== PF3D7_1129000, Spermidine synthase, Plasmodium falciparum [Q8II73] ==

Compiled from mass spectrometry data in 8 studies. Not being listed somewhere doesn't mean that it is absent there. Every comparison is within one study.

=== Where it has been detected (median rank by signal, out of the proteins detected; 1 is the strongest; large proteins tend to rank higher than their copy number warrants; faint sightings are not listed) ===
• gametocytes  rank 28 of 4300 (1 study)
• asexual blood stage (Plasmodium falciparum with Homo sapiens)  rank 200 of 5900 (1 study)
• stage V gametocytes  rank 130 of 2300 (1 study)
• cultured cells  rank 200 of 3500 (3 studies, 67 to 210)
• cultured cells (Plasmodium falciparum with Homo sapiens)  rank 350 of 2500 (1 study)

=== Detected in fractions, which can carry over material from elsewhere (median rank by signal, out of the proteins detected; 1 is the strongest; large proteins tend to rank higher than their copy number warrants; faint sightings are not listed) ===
• gametocytes, 35-45% sucrose fraction  rank 20 of 1700 (1 study)
• gametocytes, 45-60% sucrose fraction  rank 36 of 1700 (1 study)
• gametocytes, 25-35% sucrose fraction  rank 64 of 1600 (1 study)

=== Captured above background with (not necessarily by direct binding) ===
• click-chemistry pull-downs of alkylated proteins from Plasmodium falciparum-infected human red blood cells | OZ727 probe (1 h) vs DMSO | 9.3-fold (n=6)